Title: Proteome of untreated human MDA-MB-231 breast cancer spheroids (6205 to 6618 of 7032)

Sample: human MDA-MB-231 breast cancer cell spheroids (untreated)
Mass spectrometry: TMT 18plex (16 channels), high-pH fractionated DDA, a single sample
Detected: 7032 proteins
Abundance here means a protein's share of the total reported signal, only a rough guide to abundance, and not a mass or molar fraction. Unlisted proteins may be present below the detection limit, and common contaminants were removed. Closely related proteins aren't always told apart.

symbol,accession,protein_name,share (ppm)
ATG4B,Q9Y4P1,Cysteine protease ATG4B,3.8
SLC5A6,Q9Y289,Sodium-dependent multivitamin transporter,3.8
SUSD2,Q9UGT4,Sushi domain-containing protein 2,3.8
CLK2,P49760,Dual specificity protein kinase CLK2,3.8
FRMD4A,Q9P2Q2,FERM domain-containing protein 4A,3.8
BCLAF3,A2AJT9,BCLAF1 and THRAP3 family member 3,3.8
APBA3,O96018,Amyloid-beta A4 precursor protein-binding family A member 3,3.8
LAMA3,Q16787,Laminin subunit alpha-3,3.8
ZNF768,Q9H5H4,Zinc finger protein 768,3.8
UBE2S,Q16763,Ubiquitin-conjugating enzyme E2 S,3.8
RBIS,Q8N0T1,Ribosomal biogenesis factor,3.8
PCDH7,O60245,Protocadherin-7,3.8
CROCC2,H7BZ55,Ciliary rootlet coiled-coil protein 2,3.8
MAP2,P11137,Microtubule-associated protein 2,3.8
LAMB3,Q13751,Laminin subunit beta-3,3.8
ESPN,B1AK53,Espin,3.8
IFT88,Q13099,Intraflagellar transport protein 88 homolog,3.8
FSTL1,Q12841,Follistatin-related protein 1,3.8
REPS2,Q8NFH8,RalBP1-associated Eps domain-containing protein 2,3.7
ABCC4,O15439,ATP-binding cassette sub-family C member 4,3.7
DEPTOR,Q8TB45,DEP domain-containing mTOR-interacting protein,3.7
GMIP,Q9P107,GEM-interacting protein,3.7
PCMTD1,Q96MG8,Protein-L-isoaspartate O-methyltransferase domain-containing protein 1,3.7
TAF5L,O75529,TAF5-like RNA polymerase II p300/CBP-associated factor-associated factor 65 kDa subunit 5L,3.7
PAM,P19021,Peptidyl-glycine alpha-amidating monooxygenase,3.7
NFKBIL1,Q9UBC1,NF-kappa-B inhibitor-like protein 1,3.7
ADCK1,Q86TW2,AarF domain-containing protein kinase 1,3.7
GSE1,Q14687,Genetic suppressor element 1,3.7
IFT70B,Q8N4P2,Intraflagellar transport protein 70B,3.7
TECPR1,Q7Z6L1,Tectonin beta-propeller repeat-containing protein 1,3.7
RASAL1,O95294,RasGAP-activating-like protein 1,3.7
UBN1,Q9NPG3,Ubinuclein-1,3.7
PRKAA2,P54646,5'-AMP-activated protein kinase catalytic subunit alpha-2,3.7
SOX13,Q9UN79,Transcription factor SOX-13,3.6
RFX1,P22670,MHC class II regulatory factor RFX1,3.6
HYCC2,Q8IXS8,Hyccin 2,3.6
ZNF45,Q02386,Zinc finger protein 45,3.6
ZNF668,Q96K58,Zinc finger protein 668,3.6
VGLL4,Q14135,Transcription cofactor vestigial-like protein 4,3.6
DCP1B,Q8IZD4,mRNA-decapping enzyme 1B,3.6
SNAPC5,O75971,snRNA-activating protein complex subunit 5,3.6
NUDT18,Q6ZVK8,8-oxo-dGDP phosphatase NUDT18,3.6
FBXO7,Q9Y3I1,F-box only protein 7,3.6
SH3BP1,Q9Y3L3,SH3 domain-binding protein 1,3.6
PIMREG,Q9BSJ6,Protein PIMREG,3.6
ORC1,Q13415,Origin recognition complex subunit 1,3.6
BARD1,Q99728,BRCA1-associated RING domain protein 1,3.6
FBXW8,Q8N3Y1,F-box/WD repeat-containing protein 8,3.6
OXNAD1,Q96HP4,Oxidoreductase NAD-binding domain-containing protein 1,3.6
ENTPD6,O75354,Ectonucleoside triphosphate diphosphohydrolase 6,3.6
NIN,Q8N4C6,Ninein,3.6
SESN2,P58004,Sestrin-2,3.6
MUC5AC,P98088,Mucin-5AC,3.6
MIS12,Q9H081,Protein MIS12 homolog,3.6
DCP1A,Q9NPI6,mRNA-decapping enzyme 1A,3.5
DNAH3,Q8TD57,Dynein axonemal heavy chain 3,3.5
FBXL6,Q8N531,F-box/LRR-repeat protein 6,3.5
NOPCHAP1,Q8N5I9,NOP protein chaperone 1,3.5
CYTH2,Q99418,Cytohesin-2,3.5
LSM10,Q969L4,U7 snRNA-associated Sm-like protein LSm10,3.5
CASP2,P42575,Caspase-2,3.5
NPDC1,Q9NQX5,Neural proliferation differentiation and control protein 1,3.5
SCML2,Q9UQR0,Sex comb on midleg-like protein 2,3.5
TANGO6,Q9C0B7,Transport and Golgi organization protein 6 homolog,3.5
MBD4,O95243,Methyl-CpG-binding domain protein 4,3.5
FGD1,P98174,"FYVE, RhoGEF and PH domain-containing protein 1",3.5
TBC1D7,Q9P0N9,TBC1 domain family member 7,3.5
IFT122,Q9HBG6,Intraflagellar transport protein 122 homolog,3.5
PPFIBP2,Q8ND30,Liprin-beta-2,3.5
ANKRD54,Q6NXT1,Ankyrin repeat domain-containing protein 54,3.5
SSH2,Q76I76,Protein phosphatase Slingshot homolog 2,3.5
SIPA1L3,O60292,Signal-induced proliferation-associated 1-like protein 3,3.5
BLOC1S5,Q8TDH9,Biogenesis of lysosome-related organelles complex 1 subunit 5,3.5
ANGPTL2,Q9UKU9,Angiopoietin-related protein 2,3.5
WDR19,Q8NEZ3,WD repeat-containing protein 19,3.5
ITPRIPL2,Q3MIP1,"Inositol 1,4,5-trisphosphate receptor-interacting protein-like 2",3.5
LONP2,Q86WA8,"Lon protease homolog 2, peroxisomal",3.5
NDEL1,Q9GZM8,Nuclear distribution protein nudE-like 1,3.5
ULK1,O75385,Serine/threonine-protein kinase ULK1,3.5
ABCC5,O15440,ATP-binding cassette sub-family C member 5,3.4
PPP6R2,O75170,Serine/threonine-protein phosphatase 6 regulatory subunit 2,3.4
BBS2,Q9BXC9,BBSome complex member BBS2,3.4
ALDH3A1,P30838,"Aldehyde dehydrogenase, dimeric NADP-preferring",3.4
GTF2H2,Q13888,General transcription factor IIH subunit 2,3.4
ZNHIT6,Q9NWK9,Box C/D snoRNA protein 1,3.4
PRKCB,P05771,Protein kinase C beta type,3.4
PHF12,Q96QT6,PHD finger protein 12,3.4
DNMT3A,Q9Y6K1,DNA (cytosine-5)-methyltransferase 3A,3.4
KCTD9,Q7L273,BTB/POZ domain-containing protein KCTD9,3.4
CMTM4,Q8IZR5,CKLF-like MARVEL transmembrane domain-containing protein 4,3.4
CERS4,Q9HA82,Ceramide synthase 4,3.4
BEND3,Q5T5X7,BEN domain-containing protein 3,3.4
RFTN1,Q14699,Raftlin,3.4
ZNF609,O15014,Zinc finger protein 609,3.4
SMAD5,Q99717,Mothers against decapentaplegic homolog 5,3.4
RARA,P10276,Retinoic acid receptor alpha,3.4
FGFR3,P22607,Fibroblast growth factor receptor 3,3.4
LIN9,Q5TKA1,Protein lin-9 homolog,3.4
DOT1L,Q8TEK3,"Histone-lysine N-methyltransferase, H3 lysine-79 specific",3.4
SLC12A6,Q9UHW9,Solute carrier family 12 member 6,3.4
SNX11,Q9Y5W9,Sorting nexin-11,3.4
CCDC117,Q8IWD4,Coiled-coil domain-containing protein 117,3.4
TUSC1,Q2TAM9,Tumor suppressor candidate gene 1 protein,3.4
MERTK,Q12866,Tyrosine-protein kinase Mer,3.4
MIEN1,Q9BRT3,Migration and invasion enhancer 1,3.4
ALKBH4,Q9NXW9,Alpha-ketoglutarate-dependent dioxygenase alkB homolog 4,3.3
FBXW11,Q9UKB1,F-box/WD repeat-containing protein 11,3.3
MTFR1,Q15390,Mitochondrial fission regulator 1,3.3
LSM1,O15116,U6 snRNA-associated Sm-like protein LSm1,3.3
ASAP3,Q8TDY4,"Arf-GAP with SH3 domain, ANK repeat and PH domain-containing protein 3",3.3
EXOG,Q9Y2C4,"Nuclease EXOG, mitochondrial",3.3
REEP4,Q9H6H4,Receptor expression-enhancing protein 4,3.3
NSUN5,Q96P11,28S rRNA (cytosine-C(5))-methyltransferase,3.3
SURF2,Q15527,Surfeit locus protein 2,3.3
SLC2A6,Q9UGQ3,"Solute carrier family 2, facilitated glucose transporter member 6",3.3
NKIRAS2,Q9NYR9,NF-kappa-B inhibitor-interacting Ras-like protein 2,3.3
PIGA,P37287,Phosphatidylinositol N-acetylglucosaminyltransferase subunit A,3.3
HPD,P32754,4-hydroxyphenylpyruvate dioxygenase,3.3
FOXP1,Q9H334,Forkhead box protein P1,3.3
ZNF740,Q8NDX6,Zinc finger protein 740,3.3
CCHCR1,Q8TD31,Coiled-coil alpha-helical rod protein 1,3.3
AMFR,Q9UKV5,E3 ubiquitin-protein ligase AMFR,3.3
EIF2AK1,Q9BQI3,Eukaryotic translation initiation factor 2-alpha kinase 1,3.3
MED6,O75586,Mediator of RNA polymerase II transcription subunit 6,3.3
MGRN1,O60291,E3 ubiquitin-protein ligase MGRN1,3.3
MAP4K3,Q8IVH8,Mitogen-activated protein kinase kinase kinase kinase 3,3.3
TMTC4,Q5T4D3,Protein O-mannosyl-transferase TMTC4,3.3
RBP1,P09455,Retinol-binding protein 1,3.3
ABCG2,Q9UNQ0,Broad substrate specificity ATP-binding cassette transporter ABCG2,3.3
FAP,Q12884,Prolyl endopeptidase FAP,3.3
TUSC2,O75896,Tumor suppressor candidate 2,3.3
ZNF813,Q6ZN06,Zinc finger protein 813,3.3
PHLDA3,Q9Y5J5,Pleckstrin homology-like domain family A member 3,3.2
MAST3,O60307,Microtubule-associated serine/threonine-protein kinase 3,3.2
INSR,P06213,Insulin receptor,3.2
RPS6KB2,Q9UBS0,Ribosomal protein S6 kinase beta-2,3.2
TRMT61B,Q9BVS5,"tRNA (adenine(58)-N(1))-methyltransferase, mitochondrial",3.2
UBL7,Q96S82,Ubiquitin-like protein 7,3.2
UBE2E2,Q96LR5,Ubiquitin-conjugating enzyme E2 E2,3.2
SACS,Q9NZJ4,Sacsin,3.2
SATB1,Q01826,DNA-binding protein SATB1,3.2
RNF170,Q96K19,E3 ubiquitin-protein ligase RNF170,3.2
ATP11B,Q9Y2G3,Phospholipid-transporting ATPase IF,3.2
KIFAP3,Q92845,Kinesin-associated protein 3,3.2
DENND4B,O75064,DENN domain-containing protein 4B,3.2
SCAP,Q12770,Sterol regulatory element-binding protein cleavage-activating protein,3.2
RAPGEFL1,Q9UHV5,Rap guanine nucleotide exchange factor-like 1,3.2
CA5B,Q9Y2D0,"Carbonic anhydrase 5B, mitochondrial",3.2
ZNF593,O00488,Zinc finger protein 593,3.2
PRAG1,Q86YV5,Inactive tyrosine-protein kinase PRAG1,3.1
DPP8,Q6V1X1,Dipeptidyl peptidase 8,3.1
PRDM10,Q9NQV6,PR domain zinc finger protein 10,3.1
PLEKHG4,Q58EX7,Puratrophin-1,3.1
RARRES1,P49788,Retinoic acid receptor responder protein 1,3.1
FARP2,O94887,"FERM, ARHGEF and pleckstrin domain-containing protein 2",3.1
COMMD8,Q9NX08,COMM domain-containing protein 8,3.1
KAT2A,Q92830,Histone acetyltransferase KAT2A,3.1
ANGPT1,Q15389,Angiopoietin-1,3.1
CHML,P26374,Rab proteins geranylgeranyltransferase component A 2,3.1
ARHGAP42,A6NI28,Rho GTPase-activating protein 42,3.1
CD320,Q9NPF0,CD320 antigen,3.1
CDH3,P22223,Cadherin-3,3.1
TRUB2,O95900,"Pseudouridylate synthase TRUB2, mitochondrial",3.1
CIAO2B,Q9Y3D0,Cytosolic iron-sulfur assembly component 2B,3.1
REL,Q04864,Proto-oncogene c-Rel,3.1
KLHL26,Q53HC5,Kelch-like protein 26,3.1
POF1B,Q8WVV4,Protein POF1B,3.1
DNA2,P51530,DNA replication ATP-dependent helicase/nuclease DNA2,3.1
FGGY,Q96C11,FGGY carbohydrate kinase domain-containing protein,3.1
MAGI3,Q5TCQ9,"Membrane-associated guanylate kinase, WW and PDZ domain-containing protein 3",3.1
NVL,O15381,Nuclear valosin-containing protein-like,3
TNK2,Q07912,Activated CDC42 kinase 1,3
ARL14EP,Q8N8R7,ARL14 effector protein,3
ABHD5,Q8WTS1,1-acylglycerol-3-phosphate O-acyltransferase ABHD5,3
AGO3,Q9H9G7,Protein argonaute-3,3
UPF3A,Q9H1J1,Regulator of nonsense transcripts 3A,3
CCDC85B,Q15834,Coiled-coil domain-containing protein 85B,3
TNRC6C,Q9HCJ0,Trinucleotide repeat-containing gene 6C protein,3
CHTF18,Q8WVB6,Chromosome transmission fidelity protein 18 homolog,3
STARD13,Q9Y3M8,StAR-related lipid transfer protein 13,3
TUBB2B,Q9BVA1,Tubulin beta-2B chain,3
LPAR1,Q92633,Lysophosphatidic acid receptor 1,3
ORMDL1,Q9P0S3,ORM1-like protein 1,3
TEP1,Q99973,Telomerase protein component 1,3
SATB2,Q9UPW6,DNA-binding protein SATB2,3
ARNT2,Q9HBZ2,Aryl hydrocarbon receptor nuclear translocator 2,3
PMS2,P54278,Mismatch repair endonuclease PMS2,3
RALGPS2,Q86X27,Ras-specific guanine nucleotide-releasing factor RalGPS2,3
WDR41,Q9HAD4,WD repeat-containing protein 41,2.9
ATXN1L,P0C7T5,Ataxin-1-like,2.9
SZT2,Q5T011,KICSTOR complex protein SZT2,2.9
TRPM7,Q96QT4,Transient receptor potential cation channel subfamily M member 7,2.9
RAD51C,O43502,DNA repair protein RAD51 homolog 3,2.9
TMEM177,Q53S58,Transmembrane protein 177,2.9
MMS22L,Q6ZRQ5,Protein MMS22-like,2.9
COPRS,Q9NQ92,Coordinator of PRMT5 and differentiation stimulator,2.9
SIX5,Q8N196,Homeobox protein SIX5,2.9
ZNF654,Q8IZM8,Zinc finger protein 654,2.9
TCAF2,A6NFQ2,TRPM8 channel-associated factor 2,2.9
DHX34,Q14147,Probable ATP-dependent RNA helicase DHX34,2.9
GNA15,P30679,Guanine nucleotide-binding protein subunit alpha-15,2.9
SYT15,Q9BQS2,Synaptotagmin-15,2.9
INPP5A,Q14642,Inositol polyphosphate-5-phosphatase A,2.9
SEC22A,Q96IW7,Vesicle-trafficking protein SEC22a,2.9
RAB28,P51157,Ras-related protein Rab-28,2.9
TOPORS,Q9NS56,E3 ubiquitin-protein ligase Topors,2.9
PRR11,Q96HE9,Proline-rich protein 11,2.9
STIM2,Q9P246,Stromal interaction molecule 2,2.9
FHIP2B,Q86V87,FHF complex subunit HOOK-interacting protein 2B,2.9
FIGNL1,Q6PIW4,Fidgetin-like protein 1,2.9
SLC9A1,P19634,Sodium/hydrogen exchanger 1,2.9
PHAF1,Q9BSU1,Phagosome assembly factor 1,2.9
PAN3,Q58A45,PAN2-PAN3 deadenylation complex subunit PAN3,2.9
SPA17,Q15506,Sperm surface protein Sp17,2.9
CEP120,Q8N960,Centrosomal protein of 120 kDa,2.9
RAB17,Q9H0T7,Ras-related protein Rab-17,2.9
NUDT4,Q9NZJ9,Diphosphoinositol polyphosphate phosphohydrolase 2,2.9
PXDC1,Q5TGL8,PX domain-containing protein 1,2.9
SLC40A1,Q9NP59,Ferroportin,2.8
IBTK,Q9P2D0,Inhibitor of Bruton tyrosine kinase,2.8
GON7,Q9BXV9,EKC/KEOPS complex subunit GON7,2.8
R3HCC1L,Q7Z5L2,Coiled-coil domain-containing protein R3HCC1L,2.8
SUPT7L,O94864,STAGA complex 65 subunit gamma,2.8
CRACDL,Q6NV74,CRACD-like protein,2.8
TENT4A,Q5XG87,Terminal nucleotidyltransferase 4A,2.8
NEK4,P51957,Serine/threonine-protein kinase Nek4,2.8
FADS3,Q9Y5Q0,Fatty acid desaturase 3,2.8
CEP128,Q6ZU80,Centrosomal protein of 128 kDa,2.8
CPEB4,Q17RY0,Cytoplasmic polyadenylation element-binding protein 4,2.8
RAC3,P60763,Ras-related C3 botulinum toxin substrate 3,2.8
WNK3,Q9BYP7,Serine/threonine-protein kinase WNK3,2.8
MUC19,Q7Z5P9,Mucin-19,2.8
ICOSLG,O75144,ICOS ligand,2.8
GAB2,Q9UQC2,GRB2-associated-binding protein 2,2.8
FYN,P06241,Tyrosine-protein kinase Fyn,2.8
CCDC97,Q96F63,Coiled-coil domain-containing protein 97,2.8
FAM111B,Q6SJ93,Serine protease FAM111B,2.8
SLC26A11,Q86WA9,Sodium-independent sulfate anion transporter,2.7
SREK1IP1,Q8N9Q2,Protein SREK1IP1,2.7
BICRA,Q9NZM4,BRD4-interacting chromatin-remodeling complex-associated protein,2.7
VPS37A,Q8NEZ2,Vacuolar protein sorting-associated protein 37A,2.7
MAP3K15,Q6ZN16,Mitogen-activated protein kinase kinase kinase 15,2.7
WHAMM,Q8TF30,"WASP homolog-associated protein with actin, membranes and microtubules",2.7
ESS2,Q96DF8,Splicing factor ESS-2 homolog,2.7
ANKRD44,Q8N8A2,Serine/threonine-protein phosphatase 6 regulatory ankyrin repeat subunit B,2.7
POLR3E,Q9NVU0,DNA-directed RNA polymerase III subunit RPC5,2.7
UPRT,Q96BW1,Uracil phosphoribosyltransferase homolog,2.7
PTX3,P26022,Pentraxin-related protein PTX3,2.7
ARVCF,O00192,Splicing regulator ARVCF,2.7
HACE1,Q8IYU2,E3 ubiquitin-protein ligase HACE1,2.7
MANEA,Q5SRI9,"Glycoprotein endo-alpha-1,2-mannosidase",2.7
PEX11A,O75192,Peroxisomal membrane protein 11A,2.7
INTS8,Q75QN2,Integrator complex subunit 8,2.7
USP38,Q8NB14,Ubiquitin carboxyl-terminal hydrolase 38,2.7
NSMAF,Q92636,Protein FAN,2.7
RBBP8,Q99708,DNA endonuclease RBBP8,2.7
DCAF4,Q8WV16,DDB1- and CUL4-associated factor 4,2.6
ERCC1,P07992,DNA excision repair protein ERCC-1,2.6
PRR12,Q9ULL5,Proline-rich protein 12,2.6
DPYSL4,O14531,Dihydropyrimidinase-related protein 4,2.6
ENTPD2,Q9Y5L3,Ectonucleoside triphosphate diphosphohydrolase 2,2.6
COBLL1,Q53SF7,Cordon-bleu protein-like 1,2.6
RC3H1,Q5TC82,Roquin-1,2.6
ESR1,P03372,Estrogen receptor,2.6
OPHN1,O60890,Oligophrenin-1,2.6
GATC,O43716,"Glutamyl-tRNA(Gln) amidotransferase subunit C, mitochondrial",2.6
RGL1,Q9NZL6,Ral guanine nucleotide dissociation stimulator-like 1,2.6
GUCD1,Q96NT3,Protein GUCD1,2.6
KXD1,Q9BQD3,KxDL motif-containing protein 1,2.6
SDCCAG8,Q86SQ7,Serologically defined colon cancer antigen 8,2.6
H1-6,P22492,Histone H1t,2.6
PACS2,Q86VP3,Phosphofurin acidic cluster sorting protein 2,2.6
CYGB,Q8WWM9,Cytoglobin,2.6
DTNBP1,Q96EV8,Dysbindin,2.6
CDC45,O75419,Cell division control protein 45 homolog,2.6
DCAKD,Q8WVC6,Dephospho-CoA kinase domain-containing protein,2.6
LRP8,Q14114,Low-density lipoprotein receptor-related protein 8,2.6
SLFN13,Q68D06,Schlafen family member 13,2.6
DIPK2A,Q8NDZ4,Divergent protein kinase domain 2A,2.6
HEMK2,Q9Y5N5,Methyltransferase HEMK2,2.6
ZDHHC13,Q8IUH4,Palmitoyltransferase ZDHHC13,2.5
THAP12,O43422,52 kDa repressor of the inhibitor of the protein kinase,2.5
RAPGEF1,Q13905,Rap guanine nucleotide exchange factor 1,2.5
GUF1,Q8N442,"Translation factor GUF1, mitochondrial",2.5
DNAJC17,Q9NVM6,DnaJ homolog subfamily C member 17,2.5
CNOT6L,Q96LI5,CCR4-NOT transcription complex subunit 6-like,2.5
STN1,Q9H668,CST complex subunit STN1,2.5
HDAC3,O15379,Histone deacetylase 3,2.5
SOS2,Q07890,Son of sevenless homolog 2,2.5
CDK5RAP1,Q96SZ6,Mitochondrial tRNA methylthiotransferase CDK5RAP1,2.5
POLR2M,P0CAP2,DNA-directed RNA polymerase II subunit GRINL1A,2.5
ZFP62,Q8NB50,Zinc finger protein 62 homolog,2.5
DDX11L8,A8MPP1,Putative ATP-dependent DNA helicase DDX11-like protein 8,2.5
CERS6,Q6ZMG9,Ceramide synthase 6,2.5
ZSWIM8,A7E2V4,Zinc finger SWIM domain-containing protein 8,2.5
YPEL5,P62699,Protein yippee-like 5,2.5
UBE2D4,Q9Y2X8,Ubiquitin-conjugating enzyme E2 D4,2.5
COQ8B,Q96D53,"Atypical kinase COQ8B, mitochondrial",2.5
MBTPS1,Q14703,Membrane-bound transcription factor site-1 protease,2.4
PATZ1,Q9HBE1,"POZ-, AT hook-, and zinc finger-containing protein 1",2.4
CLCN5,P51795,H(+)/Cl(-) exchange transporter 5,2.4
TARBP1,Q13395,tRNA (guanosine(18)-2'-O)-methyltransferase TARBP1,2.4
ABCC10,Q5T3U5,ATP-binding cassette sub-family C member 10,2.4
CACFD1,Q9UGQ2,Calcium channel flower homolog,2.4
SERPINB5,P36952,Serpin B5,2.4
AGMAT,Q9BSE5,"Guanidino acid hydrolase, mitochondrial",2.4
TFAP2C,Q92754,Transcription factor AP-2 gamma,2.4
FBXO5,Q9UKT4,F-box only protein 5,2.4
AMMECR1,Q9Y4X0,Nuclear protein AMMECR1,2.4
ERF,P50548,ETS domain-containing transcription factor ERF,2.4
AKR1B15,C9JRZ8,Aldo-keto reductase family 1 member B15,2.4
PDE5A,O76074,"cGMP-specific 3',5'-cyclic phosphodiesterase",2.4
MLXIPL,Q9NP71,Carbohydrate-responsive element-binding protein,2.4
RANBP10,Q6VN20,Ran-binding protein 10,2.4
MED13,Q9UHV7,Mediator of RNA polymerase II transcription subunit 13,2.4
RAB7B,Q96AH8,Ras-related protein Rab-7b,2.4
ZKSCAN8,Q15776,Zinc finger protein with KRAB and SCAN domains 8,2.4
SMCR8,Q8TEV9,Guanine nucleotide exchange protein SMCR8,2.4
ZNF319,Q9P2F9,Zinc finger protein 319,2.4
ABL2,P42684,Tyrosine-protein kinase ABL2,2.4
CTSO,P43234,Cathepsin O,2.4
GFER,P55789,FAD-linked sulfhydryl oxidase ALR,2.4
PDCD7,Q8N8D1,Programmed cell death protein 7,2.3
RBL2,Q08999,Retinoblastoma-like protein 2,2.3
FBXL15,Q9H469,F-box/LRR-repeat protein 15,2.3
TYW5,A2RUC4,tRNA wybutosine-synthesizing protein 5,2.3
ANP32CP,O43423,Putative uncharacterized protein ANP32CP,2.3
ALKBH8,Q96BT7,tRNA (carboxymethyluridine(34)-5-O)-methyltransferase ALKBH8,2.3
LRRC8D,Q7L1W4,Volume-regulated anion channel subunit LRRC8D,2.3
FABP3,P05413,"Fatty acid-binding protein, heart",2.3
RECQL4,O94761,ATP-dependent DNA helicase Q4,2.3
NUDT6,P53370,Nucleoside diphosphate-linked moiety X motif 6,2.3
PEX2,P28328,Peroxisome biogenesis factor 2,2.3
CKAP2L,Q8IYA6,Cytoskeleton-associated protein 2-like,2.3
ITPKB,P27987,Inositol-trisphosphate 3-kinase B,2.3
KCTD21,Q4G0X4,BTB/POZ domain-containing protein KCTD21,2.3
USF2,Q15853,Upstream stimulatory factor 2,2.3
STRIP2,Q9ULQ0,Striatin-interacting protein 2,2.3
ZNF410,Q86VK4,Zinc finger protein 410,2.3
RASSF8,Q8NHQ8,Ras association domain-containing protein 8,2.3
USP20,Q9Y2K6,Ubiquitin carboxyl-terminal hydrolase 20,2.3
TMCC1,O94876,Transmembrane and coiled-coil domains protein 1,2.3
HYDIN,Q4G0P3,Hydrocephalus-inducing protein homolog,2.3
SPATA2L,Q8IUW3,Spermatogenesis-associated protein 2-like protein,2.3
H2BC26,Q8N257,Histone H2B type 3-B,2.3
ATXN7,O15265,Ataxin-7,2.3
CREB1,P16220,Cyclic AMP-responsive element-binding protein 1,2.3
SPATA2,Q9UM82,Spermatogenesis-associated protein 2,2.2
PRDM15,P57071,PR domain zinc finger protein 15,2.2
POMGNT2,Q8NAT1,"Protein O-linked-mannose beta-1,4-N-acetylglucosaminyltransferase 2",2.2
SMPD2,O60906,Sphingomyelin phosphodiesterase 2,2.2
FBXO2,Q9UK22,F-box only protein 2,2.2
ESPL1,Q14674,Separin,2.2
POC1B,Q8TC44,POC1 centriolar protein homolog B,2.2
SLC9A8,Q9Y2E8,Sodium/hydrogen exchanger 8,2.2
ICE1,Q9Y2F5,Little elongation complex subunit 1,2.2
KIF18A,Q8NI77,Kinesin-like protein KIF18A,2.2
ADAMTS15,Q8TE58,A disintegrin and metalloproteinase with thrombospondin motifs 15,2.2
OSBP2,Q969R2,Oxysterol-binding protein 2,2.2
ABHD13,Q7L211,Protein ABHD13,2.2
TNKS,O95271,Poly [ADP-ribose] polymerase tankyrase-1,2.2
CCDC92,Q53HC0,Coiled-coil domain-containing protein 92,2.2
ASB1,Q9Y576,Ankyrin repeat and SOCS box protein 1,2.2
CDKN3,Q16667,Cyclin-dependent kinase inhibitor 3,2.2
MTG1,Q9BT17,Mitochondrial ribosome-associated GTPase 1,2.2
SFXN5,Q8TD22,Sideroflexin-5,2.2
ZNF93,P35789,Zinc finger protein 93,2.2
GZF1,Q9H116,GDNF-inducible zinc finger protein 1,2.2
CYFIP2,Q96F07,Cytoplasmic FMR1-interacting protein 2,2.2
CHSY1,Q86X52,Chondroitin sulfate synthase 1,2.2
SSBP4,Q9BWG4,Single-stranded DNA-binding protein 4,2.2
DYM,Q7RTS9,Dymeclin,2.2
SLC25A23,Q9BV35,Mitochondrial adenyl nucleotide antiporter SLC25A23,2.1
CBARP,Q8N350,Voltage-dependent calcium channel beta subunit-associated regulatory protein,2.1
HMCN1,Q96RW7,Hemicentin-1,2.1
SH3YL1,Q96HL8,SH3 domain-containing YSC84-like protein 1,2.1
RGS12,O14924,Regulator of G-protein signaling 12,2.1
MOCOS,Q96EN8,Molybdenum cofactor sulfurase,2.1
SETMAR,Q53H47,Histone-lysine N-methyltransferase SETMAR,2.1
NCKAP5L,Q9HCH0,Nck-associated protein 5-like,2.1
CTIF,O43310,CBP80/20-dependent translation initiation factor,2.1
DTL,Q9NZJ0,Denticleless protein homolog,2.1
TRIM14,Q14142,Tripartite motif-containing protein 14,2.1
CNOT11,Q9UKZ1,CCR4-NOT transcription complex subunit 11,2.1
JMJD8,Q96S16,JmjC domain-containing protein 8,2.1
RASSF4,Q9H2L5,Ras association domain-containing protein 4,2.1
BMPR1A,P36894,Bone morphogenetic protein receptor type-1A,2.1
TOB2,Q14106,Protein Tob2,2.1
TIGD2,Q4W5G0,Tigger transposable element-derived protein 2,2.1
NFATC3,Q12968,"Nuclear factor of activated T-cells, cytoplasmic 3",2.1
GYG2,O15488,Glycogenin-2,2.1
CENPH,Q9H3R5,Centromere protein H,2.1
TUBGCP5,Q96RT8,Gamma-tubulin complex component 5,2.1
TCF20,Q9UGU0,Transcription factor 20,2.1
AK9,Q5TCS8,Adenylate kinase 9,2.1
MED10,Q9BTT4,Mediator of RNA polymerase II transcription subunit 10,2.1
PHACTR2,O75167,Phosphatase and actin regulator 2,2.1
ESCO2,Q56NI9,N-acetyltransferase ESCO2,2.1
AMACR,Q9UHK6,Alpha-methylacyl-CoA racemase,2.1
SMARCD3,Q6STE5,SWI/SNF-related matrix-associated actin-dependent regulator of chromatin subfamily D member 3,2.1
WHR1,P49842,Winged helix repair factor 1,2.1
TERF1,P54274,Telomeric repeat-binding factor 1,2.1
PAPOLG,Q9BWT3,Poly(A) polymerase gamma,2
ZNF521,Q96K83,Zinc finger protein 521,2
TSTD2,Q5T7W7,Thiosulfate sulfurtransferase/rhodanese-like domain-containing protein 2,2
USP40,Q9NVE5,Ubiquitin carboxyl-terminal hydrolase 40,2
PRKAR1B,P31321,cAMP-dependent protein kinase type I-beta regulatory subunit,2
FAM234B,A2RU67,Protein FAM234B,2
ZC3H12C,Q9C0D7,Probable ribonuclease ZC3H12C,2
LZTR1,Q8N653,Leucine-zipper-like transcriptional regulator 1,2
SECISBP2L,Q93073,Selenocysteine insertion sequence-binding protein 2-like,2
FGFR1,P11362,Fibroblast growth factor receptor 1,2
DOK1,Q99704,Docking protein 1,2
TMEM94,Q12767,Transmembrane protein 94,2